Trypanosoma cruzi C4B63_20g213 3-hydroxyisobutyryl-CoA hydrolase

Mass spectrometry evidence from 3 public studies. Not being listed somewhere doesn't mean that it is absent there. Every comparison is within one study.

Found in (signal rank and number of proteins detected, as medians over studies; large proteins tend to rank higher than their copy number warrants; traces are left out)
cultured cells (Trypanosoma cruzi with Rattus norvegicus): #170 of 3100 (1 study)
cultured cells: #280 of 3200 (1 study)
trypomastigotes: #570 of 2300 (1 study)

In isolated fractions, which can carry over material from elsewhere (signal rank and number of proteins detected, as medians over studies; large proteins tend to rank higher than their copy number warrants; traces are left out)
cultured cells, soluble fraction: #270 of 2000 (1 study)

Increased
amastigotes vs epimastigotes, in Trypanosoma cruzi Sylvio X10 amastigotes purified from infected H9-C2 cardiomyocyte cultures vs Trypanosoma cruzi Sylvio X10 epimastigotes from axenic culture: 1.4-fold (n=4)